# Haloferax volcanii atpC, A-type ATP synthase subunit C

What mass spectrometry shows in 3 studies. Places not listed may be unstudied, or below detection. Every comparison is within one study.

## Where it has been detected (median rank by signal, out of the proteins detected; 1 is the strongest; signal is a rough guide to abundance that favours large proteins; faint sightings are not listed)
- cultured cells — rank 170 of 2100 (2 studies, 140 to 200)

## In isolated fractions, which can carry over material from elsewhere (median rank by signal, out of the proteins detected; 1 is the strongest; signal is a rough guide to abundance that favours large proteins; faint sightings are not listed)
- cultured cells, membranes — rank 71 of 2200 (1 study)
- cultured cells, soluble fraction — rank 360 of 2200 (1 study)